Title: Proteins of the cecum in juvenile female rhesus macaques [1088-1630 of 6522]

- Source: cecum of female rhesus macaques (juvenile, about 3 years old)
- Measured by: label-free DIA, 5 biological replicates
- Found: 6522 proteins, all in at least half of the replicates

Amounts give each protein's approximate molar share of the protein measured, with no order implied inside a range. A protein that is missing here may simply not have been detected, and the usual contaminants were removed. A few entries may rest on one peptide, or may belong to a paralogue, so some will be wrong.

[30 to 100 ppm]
id	name
A0A0H4LFI5	Immunglobulin light chain variable region
A0A0H4LFN4	Immunglobulin light chain variable region
A0A0H4LJP2	Immunglobulin light chain variable region
A0A0H4LVA9	Immunglobulin light chain variable region
A0A0H4LVG9	Immunglobulin light chain variable region
A0A1D5Q043	
A0A1D5Q086	Cap binding complex dependent translation initiation factor
A0A1D5Q088	
A0A1D5Q0D8	
A0A1D5Q0P9	
A0A1D5Q0Y6	
A0A1D5Q182	
A0A1D5Q2L0	
A0A1D5Q2M3	
A0A1D5Q2R6	Purine rich element binding protein A
A0A1D5Q360	
A0A1D5Q3N7	
A0A1D5Q3R0	
A0A1D5Q3T2	
A0A1D5Q490	
A0A1D5Q4F9	
A0A1D5Q4G7	
A0A1D5Q4Q7	
A0A1D5Q507	
A0A1D5Q5K4	
A0A1D5Q622	
A0A1D5Q649	
A0A1D5Q656	
A0A1D5Q699	
A0A1D5Q7D1	
A0A1D5Q7J2	
A0A1D5Q8V1	
A0A1D5Q909	
A0A1D5Q933	
A0A1D5QA53	
A0A1D5QAA8	
A0A1D5QB27	
A0A1D5QDL5	
A0A1D5QG24	
A0A1D5QG28	
A0A1D5QG31	
A0A1D5QG32	
A0A1D5QGW4	
A0A1D5QHI0	
A0A1D5QIS7	
A0A1D5QJ12	
A0A1D5QJB5	
A0A1D5QJQ3	
A0A1D5QK69	
A0A1D5QKD3	
A0A1D5QMF5	
A0A1D5QN88	
A0A1D5QQ90	
A0A1D5QQL7	
A0A1D5QQR3	
A0A1D5QS34	
A0A1D5QSP7	
A0A1D5QST3	
A0A1D5QTJ0	
A0A1D5QTZ3	
A0A1D5QUZ8	
A0A1D5QV29	
A0A1D5QVR9	
A0A1D5QW71	
A0A1D5QWM5	
A0A1D5QWP0	
A0A1D5QY25	
A0A1D5QYT5	
A0A1D5R1C2	
A0A1D5R1V4	
A0A1D5R2G8	
A0A1D5R3G9	
A0A1D5R436	
A0A1D5R4A8	
A0A1D5R4A9	
A0A1D5R4E3	
A0A1D5R5M1	
A0A1D5R6A7	
A0A1D5R6B9	
A0A1D5R6H8	
A0A1D5R7B1	
A0A1D5R8D1	
A0A1D5R8E2	
A0A1D5R8S9	
A0A1D5R913	
A0A1D5RAM0	
A0A1D5RAS1	
A0A1D5RC58	
A0A1D5REF0	
A0A1D5RGD0	
A0A1D5RGJ9	
A0A1D5RIU6	
A0A1D5RJ46	
A0A1D5RJA3	
A0A1D5RKP9	
A0A1D5RL54	
AARS1	Alanine--tRNA ligase
ABCF1	ATP binding cassette subfamily F member 1
ABI1	Abl interactor 1
ACADSB	Short/branched chain specific acyl-CoA dehydrogenase, mitochondrial
ACAT2	Acetyl-CoA acetyltransferase 2
ACLY	ATP-citrate synthase
ACOX3	Acyl-coenzyme A oxidase
ACSL1	Long-chain-fatty-acid--CoA ligase
ACSS2	Acetyl-coenzyme A synthetase, cytoplasmic
ACTR1B	Actin related protein 1B
ADD1	Alpha-adducin
ADD3	Gamma-adducin isoform a
ADK	Adenosine kinase
ADSL	Adenylosuccinate lyase
ADSS2	Adenylosuccinate synthetase isozyme 2
AGL	Glycogen debranching enzyme
AHSA1	Activator of 90 kDa heat shock protein ATPase homolog 1
AK3	Adenylate kinase 3
AKR1C4	Aldo-keto reductase family 1, member C2
AKR7L	Aldo-keto reductase family 7, member A2 (aflatoxin aldehyde reductase)
ALCAM	CD166 antigen
ALDH3A2	Aldehyde dehydrogenase
ALDH7A1	Alpha-aminoadipic semialdehyde dehydrogenase
AMBP	Protein AMBP
ANK2	Ankyrin 2
ANP32B	Acidic leucine-rich nuclear phosphoprotein 32 family member
AP1B1	AP complex subunit beta
AP2A2	AP-2 complex subunit alpha
AP2B1	AP complex subunit beta
AP2M1	AP-2 complex subunit mu
AP2S1	AP-2 complex subunit sigma
AP3B1	AP-3 complex subunit beta
APEH	Acylamino-acid-releasing enzyme
APOA1BP	NAD(P)H-hydrate epimerase
APOH	Beta-2-glycoprotein 1
APPL1	DCC-interacting protein 13-alpha
ARPC1A	Actin-related protein 2/3 complex subunit
ASS1	Argininosuccinate synthase
ATP1B3	Sodium/potassium-transporting ATPase subunit beta
ATP6V0D1	V-type proton ATPase subunit
BASP1	Brain abundant membrane attached signal protein 1
BCAP31	B-cell receptor-associated protein
BOLA2B	BolA-like protein 2
BZW2	eIF5-mimic protein 1
C9	Complement component C9
CAB39L	Calcium binding protein 39 like
CALM1	Calmodulin
CARHSP1	Calcium-regulated heat-stable protein 1
CASP3	Caspase-3
CASP6	Caspase-6
CCAR2	Cell cycle and apoptosis regulator 2
CD151	Tetraspanin
CD36	Platelet glycoprotein 4
CD74	Ia antigen-associated invariant chain
CDC37	Hsp90 co-chaperone Cdc37
CDH13	Cadherin-13
CEACAM5	Carcinoembryonic antigen-related cell adhesion molecule 5
CES2	Carboxylic ester hydrolase
CFAP44	Cilia- and flagella-associated protein 44
CFH	Complement factor H
CHGA	Chromogranin-A
CHMP1B	Charged multivesicular body protein 1b
CHMP5	Charged multivesicular body protein 5
CISD2	CDGSH iron-sulfur domain-containing protein 2
CLNS1A	Methylosome subunit pICln
COPG1	Coatomer subunit gamma
CP	Ceruloplasmin
CPNE3	Copine-3
CPS1	Carbamoyl-phosphate synthase [ammonia], mitochondrial
CPT1A	Carnitine O-palmitoyltransferase 1, liver isoform
CRIP2	Cysteine-rich protein 2
CRK	Adapter molecule crk
CSE1L	Exportin-2
CSPG4	Chondroitin sulfate proteoglycan 4
CST3	Cystatin-C
CTNNBL1	Beta-catenin-like protein 1
CTSA	Carboxypeptidase
CTSS	Cathepsin K
CYFIP1	Cytoplasmic FMR1-interacting protein
CYP4F8	Cytochrome P450 family 4 subfamily F member 8
DAG1	Dystroglycan 1
DBI	Acyl-CoA-binding protein
DBNL	Drebrin-like protein
DCTN1	Dynactin subunit 1
DCXR	L-xylulose reductase
DDAH1	Dimethylarginine dimethylaminohydrolase 1
DERA	Deoxyribose-phosphate aldolase
DERL1	Derlin
DHODH	Haptoglobin
DHRS1	Dehydrogenase/reductase SDR family member 1
DHX15	ATP-dependent RNA helicase DHX15
DNAJB4	DnaJ heat shock protein family (Hsp40) member B4
DNM1L	Dynamin-1-like protein
DYNC1LI2	Dynein light intermediate chain
ECH1	Delta(3,5)-Delta(2,4)-dienoyl-CoA isomerase, mitochondrial
EDF1	Endothelial differentiation-related factor 1
EEF2K	Eukaryotic elongation factor 2 kinase
EFEMP1	EGF-containing fibulin-like extracellular matrix protein 1
EFTUD2	116 kDa U5 small nuclear ribonucleoprotein component
EGFR	Receptor protein-tyrosine kinase
EGK_00297	Protein RCC2
EGK_00378	Serine/arginine-rich splicing factor 10
EGK_00864	Hyaluronan/mRNA-binding protein domain-containing protein
EGK_01803	ADP-ribosylation factor-like protein 8A
EGK_02919	NIPSNAP domain-containing protein
EGK_03165	Tetratricopeptide repeat protein 38
EGK_03638	LIM zinc-binding domain-containing protein
EGK_04008	CCHC-type domain-containing protein
EGK_04310	Density-regulated protein
EGK_04825	Aspartyl aminopeptidase
EGK_06290	RRM domain-containing protein
EGK_06363	Cytoplasmic activation-and proliferation-associated protein 1
EGK_06487	Eukaryotic translation initiation factor 4 gamma 2
EGK_06964	Probable ATP-dependent RNA helicase DDX6
EGK_07003	Alpha-tectorin
EGK_07118	Thymocyte nuclear protein 1
EGK_08613	Carbonic anhydrase
EGK_09507	AFG3-like protein 2
EGK_09508	Tubulin beta chain
EGK_10105	AP-1 complex subunit mu-2
EGK_10413	Peptidyl-prolyl cis-trans isomerase
EGK_10517	Cytochrome c oxidase subunit 7A1, mitochondrial
EGK_10732	Translocase of outer mitochondrial membrane 40
EGK_10759	Vasodilator-stimulated phosphoprotein
EGK_11240	Fibronectin type-III domain-containing protein
EGK_13188	Protein KNP-I
EGK_15643	Phosphopentomutase
EGK_16293	Sorbin and SH3 domain-containing protein 2
EGK_17166	Clathrin light chain
EGK_17531	Disintegrin and metalloproteinase domain-containing protein 10
EGK_18954	Transcription elongation factor
EGK_19251	Annexin
EGK_19348	Epiplakin
EGK_19417	Aldo-keto reductase family 1 member C3
EGK_19726	SEC24 homolog C, COPII coat complex component
EGK_20384	Peptidyl-prolyl cis-trans isomerase D
EGK_21210	SWI/SNF Subunit INI1 DNA binding domain-containing protein
EIF1B	Eukaryotic Translation initiation factor 1B
EIF2B5	Translation initiation factor eIF2B subunit epsilon
EIF2S1	Eukaryotic translation initiation factor 2 subunit 1
EIF2S3	protein-synthesizing GTPase
EIF3B	Eukaryotic translation initiation factor 3 subunit B
EIF3I	Eukaryotic translation initiation factor 3 subunit I
EML1	EMAP like 1
ENAH	Protein enabled homolog
EPHX1	Epoxide hydrolase
EPRS	Bifunctional glutamate/proline--tRNA ligase
ERAP1	Aminopeptidase
ERGIC1	Endoplasmic reticulum-Golgi intermediate compartment protein
ERLIN2	Erlin
ESYT2	Extended synaptotagmin-2
F1D882	Anti-quaternary epitope monoclonal antibody heavy chain
F6PU89	
F6PV37	
F6QDA6	
F6T0Z6	
F6TZC2	
F6UG50	
F6VGU6	
F6W271	
F6W8T6	
F6WLV7	
F6WPP9	
F6WYP5	
F6XVA9	
F6XY31	
F6Y8E2	
F6YRS3	Ku domain-containing protein
F7A9S3	
F7BA07	
F7C0H2	
F7CZE2	
F7EJW4	NADH dehydrogenase [ubiquinone] iron-sulfur protein 5
F7F3H5	
F7FEL4	
F7FVR3	
F7G8J6	
F7GF27	
F7GG28	
F7GJF0	
F7GWY2	
F7GYA0	
F7HI62	Microtubule-associated proteins 1A/1B light chain 3B
F7HMJ1	
F7HNJ3	
F7HPF0	
F7HPR8	
FABP6	Fatty acid binding protein 6
FAHD2A	Fumarylacetoacetate hydrolase domain containing 2A
FARSB	Phenylalanine--tRNA ligase beta subunit
FCGR2B	Low affinity immunoglobulin gamma Fc region receptor III-A
FDPS	Farnesyl pyrophosphate synthase
FKBP3	peptidylprolyl isomerase
FKBP4	peptidylprolyl isomerase
FKBP5	peptidylprolyl isomerase
FLOT1	Flotillin
FMOD	Fibromodulin
G7N6T5	
GALE	UDP-glucose 4-epimerase
GALK1	Galactokinase
GARS1	Glycine--tRNA ligase
GET3	Guided entry of tail-anchored proteins factor 3, ATPase
GFPT1	Glutamine--fructose-6-phosphate aminotransferase [isomerizing] 1
GIMAP4	GTPase, IMAP family member 4
GLA	Alpha-galactosidase
GLRX3	Glutaredoxin-3
GMPPB	Mannose-1-phosphate guanylyltransferase catalytic subunit beta
GMPS	GMP synthase [glutamine-hydrolyzing]
GNAI3	G protein subunit alpha i3
GNAO1	Guanine nucleotide-binding protein G(o) subunit alpha
GOLM1	Golgi membrane protein 1
GPX4	Glutathione peroxidase
GRB2	Growth factor receptor-bound protein 2
GRN	Progranulin
GSS	Glutathione synthetase
GSTM3	Glutathione S-transferase
GSTM4	Glutathione S-transferase
GUSB	Beta-glucuronidase
H1-10	H1.10 linker histone
H2AC21	Histone H2A
H9ENV5	
H9H2S9	Ig-like domain-containing protein
H9H423	
HAGH	Hydroxyacylglutathione hydrolase, mitochondrial
HCLS1	Hematopoietic lineage cell-specific protein
HDHD2	Haloacid dehalogenase-like hydrolase domain-containing protein 2
HEXA	Beta-hexosaminidase
HIBADH	3-hydroxyisobutyrate dehydrogenase
HINT1	Histidine triad nucleotide-binding protein 1
HMGA1	High mobility group protein HMG-I/HMG-Y
HNMT	Histamine N-methyltransferase
HPRT1	Hypoxanthine phosphoribosyltransferase
HSDL2	Hydroxysteroid dehydrogenase-like protein 2
HSPB7	Heat shock protein beta-7
I2CYY2	
IARS	Isoleucine--tRNA ligase, cytoplasmic
IARS2	Isoleucine--tRNA ligase, mitochondrial
IDH3G	Isocitrate dehydrogenase [NAD] subunit, mitochondrial
IPO7	Importin 7
ITGB4	Integrin beta
ITIH2	Inter-alpha-trypsin inhibitor heavy chain 2
ITLN1	Intelectin 1
IVD	Isovaleryl-CoA dehydrogenase, mitochondrial
KARS	Lysine--tRNA ligase
KCTD12	BTB/POZ domain-containing protein KCTD12
KDM3A	Lysine-specific demethylase
KHDRBS1	KH domain-containing, RNA-binding, signal transduction-associated protein 1
LAMTOR3	Ragulator complex protein LAMTOR3
LGALS3BP	Galectin-3-binding protein
LOC100425407	Aminoacylase-1
LOC114677048	trypsin
LOC703365	Heterogeneous nuclear ribonucleoprotein H2
LOC706480	Nucleosome assembly protein 1-like 1
LOC715687	Phosphoserine phosphatase
LOC721200	Uncharacterized protein
LPCAT3	Lysophospholipid acyltransferase 5
LRP1	Prolow-density lipoprotein receptor-related protein 1
LRP10	Low-density lipoprotein receptor-related protein 10
LRRN4CL	LRRN4 C-terminal like
LSM6	U6 snRNA-associated Sm-like protein LSm6
LSM7	U6 snRNA-associated Sm-like protein LSm7
LSP1	Lymphocyte specific protein 1
LTBP4	Latent-transforming growth factor beta-binding protein 4
LXN	Latexin
MAMU-DPA	MHC class II antigen
MAP3K3	mitogen-activated protein kinase kinase kinase
MAPRE1	Microtubule-associated protein RP/EB family member 1
MARC2	Mitochondrial amidoxime reducing component 2
MAT2B	Methionine adenosyltransferase 2 subunit beta
MCTS1	Malignant T-cell-amplified sequence
MCU	Calcium uniporter protein
MESD	LRP chaperone MESD
MLEC	Malectin
MMUT	Methylmalonyl-CoA mutase, mitochondrial
MPDU1	Mannose-P-dolichol utilization defect 1 protein
MRPL45	Large ribosomal subunit protein mL45
MRPS23	Small ribosomal subunit protein mS23
MYH10	Myosin-10
MYOF	Myoferlin
NAGA	Alpha-galactosidase
NAMPT	Nicotinamide phosphoribosyltransferase
NAP1L4	Nucleosome assembly protein 1 like 4
NAPRT	Nicotinate phosphoribosyltransferase
NARS2	Asparaginyl-tRNA synthetase
NCAM1	Neural cell adhesion molecule 1
ND1	NADH-ubiquinone oxidoreductase chain 1
ND3	NADH-ubiquinone oxidoreductase chain 3
ND5	NADH-ubiquinone oxidoreductase chain 5
NDUFA11	NADH dehydrogenase [ubiquinone] 1 alpha subcomplex subunit 11
NIBAN1	Niban apoptosis regulator 1
NME3	Nucleoside diphosphate kinase
NMT1	Glycylpeptide N-tetradecanoyltransferase
NOP56	Nucleolar protein 56
NPM1	Nucleophosmin
NSDHL	Sterol-4-alpha-carboxylate 3-dehydrogenase, decarboxylating
NUDT21	Cleavage and polyadenylation specificity factor subunit 5
OGDHL	2-oxoglutarate dehydrogenase-like, mitochondrial
OXCT1	Succinyl-CoA:3-ketoacid-coenzyme A transferase
OXSR1	Serine/threonine-protein kinase OSR1
PABPC4	Polyadenylate-binding protein
PAICS	Bifunctional phosphoribosylaminoimidazole carboxylase/phosphoribosylaminoimidazole succinocarboxamide synthetase
PAK2	non-specific serine/threonine protein kinase
PAPSS1	Bifunctional 3'-phosphoadenosine 5'-phosphosulfate synthase 1
PAPSS2	3'-phosphoadenosine 5'-phosphosulfate synthase 2
PARP1	Poly [ADP-ribose] polymerase
PCCB	Propionyl-CoA carboxylase beta chain, mitochondrial
PCK2	Phosphoenolpyruvate carboxykinase [GTP], mitochondrial
PCMT1	Protein-L-isoaspartate O-methyltransferase
PCYOX1	Prenylcysteine oxidase 1
PDAP1	PDGFA associated protein 1
PDCD10	Programmed cell death 10
PDCD5	Programmed cell death protein 5
PDE12	2',5'-phosphodiesterase 12
PDLIM5	PDZ and LIM domain 5
PEA15	Astrocytic phosphoprotein PEA-15
PECR	Peroxisomal trans-2-enoyl-CoA reductase
PER1	Period circadian regulator 1
PFDN2	Prefoldin subunit 2
PFKL	ATP-dependent 6-phosphofructokinase
PFKP	ATP-dependent 6-phosphofructokinase
PITPNA	Phosphatidylinositol transfer protein alpha isoform
PLCD1	Phospholipase C delta 1
PLPP3	Phospholipid phosphatase 3
PLS1	Plastin 1
PLXNA1	Plexin-A1
PMM2	Phosphomannomutase
POF1B	POF1B actin binding protein
POR	NADPH--cytochrome P450 reductase
PPIF	Peptidyl-prolyl cis-trans isomerase
PPP1R14A	Protein phosphatase 1 regulatory subunit 14
PPP1R7	Protein phosphatase 1 regulatory subunit 7
PPP1R8	Syntaxin-12
PPP3CA	Serine/threonine-protein phosphatase
PREP	Prolyl endopeptidase
PRKAA1	5'-AMP-activated protein kinase catalytic subunit alpha-1
PRKAR1A	cAMP-dependent protein kinase type I-alpha regulatory subunit
PROSC	Pyridoxal phosphate homeostasis protein
PRPF8	Pre-mRNA-processing-splicing factor 8
PSMB3	Proteasome subunit beta
PSMB8	Proteasome subunit beta
PSMB9	Proteasome subunit beta
PSMC4	26S proteasome regulatory subunit 6B
PSMC5	26S proteasome regulatory subunit 8
PSMC6	26S proteasome regulatory subunit 10B
PSMD11	26S proteasome non-ATPase regulatory subunit 11
PSMD14	26S proteasome non-ATPase regulatory subunit 14
PSMD2	26S proteasome non-ATPase regulatory subunit 2
PSMD5	26S proteasome non-ATPase regulatory subunit 5
PSMD6	26S proteasome non-ATPase regulatory subunit 6
PTCD3	Small ribosomal subunit protein mS39
PTPN6	Tyrosine-protein phosphatase non-receptor type
PTPRC	Receptor-type tyrosine-protein phosphatase C
QDPR	Dihydropteridine reductase
RAB32	Ras-related protein Rab
RAB3C	Ras-related protein Rab-3
RAB8B	small monomeric GTPase
RARS1	Arginine--tRNA ligase, cytoplasmic
RBBP9	Serine hydrolase RBBP9
RBM39	RNA binding motif protein 39
RBPMS	RNA binding protein, mRNA processing factor
RCC1	Regulator of chromosome condensation
REEP5	Receptor expression-enhancing protein
RER1	Protein RER1
RETSAT	All-trans-retinol 13,14-reductase
RMND1	Required for meiotic nuclear division 1 homolog
RNASE6	Ribonuclease K6
ROCK2	Rho-associated protein kinase
RTCA	RNA 3'-terminal phosphate cyclase
RTCB	RNA-splicing ligase RtcB homolog
RUVBL2	RuvB-like helicase
SAFB2	Scaffold attachment factor B2
SAMM50	SAMM50 sorting and assembly machinery component
SAP18	Histone deacetylase complex subunit SAP18
SBDS	Ribosome maturation protein SBDS
SCCPDH	Saccharopine dehydrogenase-like oxidoreductase
SCG2	Secretogranin-2
SCP2	Sterol carrier protein 2
SEC22B	Vesicle-trafficking protein SEC22b
SEC61B	Protein transport protein Sec61 subunit beta
SEC61G	Protein transport protein Sec61 subunit gamma
SELENOH	Selenoprotein H
SEPHS1	Selenide, water dikinase 1
SEPTIN10	Septin 10
SERPINA3	Alpha-1-antichymotrypsin
SERPINB1	Leukocyte elastase inhibitor
SERPINB6	Serpin B6
SF3A3	Splicing factor 3A subunit 3
SGCD	Sarcoglycan delta
SLC25A12	Calcium-binding mitochondrial carrier protein Aralar1
SLC25A13	Electrogenic aspartate/glutamate antiporter SLC25A13, mitochondrial
SMU1	WD40 repeat-containing protein SMU1
SNRNP200	U5 small nuclear ribonucleoprotein 200 kDa helicase
SNRNP70	U1 small nuclear ribonucleoprotein 70 kDa
SNRPA1	Small nuclear ribonucleoprotein polypeptide A'
SNRPE	Small nuclear ribonucleoprotein E
SNTB1	Beta-1-syntrophin
SNX5	Sorting nexin
SNX9	Sorting nexin
SORD	Sorbitol dehydrogenase
SPATA20	Spermatogenesis-associated protein 20
SPINK1	Serine peptidase inhibitor Kazal type 1
SRP14	Signal recognition particle 14 kDa protein
SRSF11	Serine and arginine rich splicing factor 11
SRSF4	Serine and arginine rich splicing factor 4
STAT3	Signal transducer and activator of transcription
STK39	non-specific serine/threonine protein kinase
STRBP	Spermatid perinuclear RNA-binding protein
STXBP3	Syntaxin binding protein 3
SUCLA2	Succinate--CoA ligase [ADP-forming] subunit beta, mitochondrial
SUPT16H	FACT complex subunit
SYNGR2	Synaptogyrin
TFG	Protein TFG isoform 1
THRAP3	Thyroid hormone receptor associated protein 3
TIMM9	Mitochondrial import inner membrane translocase subunit
TJP2	Tight junction protein 2
TM9SF2	Transmembrane 9 superfamily member
TM9SF4	Transmembrane 9 superfamily member
TMED9	Transmembrane emp24 domain-containing protein 9
TMEM198	Transmembrane protein 198
TMEM33	Transmembrane protein 33
TMEM97	Transmembrane protein 97
TNXB	Tenascin XB
TPD52	Tumor protein D52
TPD52L2	TPD52 like 2
TPP2	Tripeptidyl-peptidase 2
TPT1	Translationally-controlled tumor protein
TROVE2	RNA-binding protein RO60
TSC1	TSC complex subunit 1
TSPAN8	Tetraspanin
TTBK2	Tau tubulin kinase 2
TTLL12	Tubulin--tyrosine ligase-like protein 12
TXNL1	Thioredoxin-like protein 1
UBA2	SUMO-activating enzyme subunit 2
UBE2D1	CDGSH iron-sulfur domain-containing protein 1
UBE2K	Ubiquitin-conjugating enzyme E2 K
UBE2M	NEDD8-conjugating enzyme UBC12
UBQLN1	Ubiquilin 1
UFC1	Ubiquitin-fold modifier-conjugating enzyme 1
UFD1	Ubiquitin recognition factor in ER associated degradation 1
UPF1	Regulator of nonsense transcripts 1
VAMP3	Vesicle associated membrane protein 3
VAPB	VAMP associated protein B and C
VPS24	Charged multivesicular body protein 3 isoform 1
VWF	von Willebrand factor
WIPF1	WAS/WASL interacting protein family member 1
XPO1	Exportin-1
YARS1	Tyrosine--tRNA ligase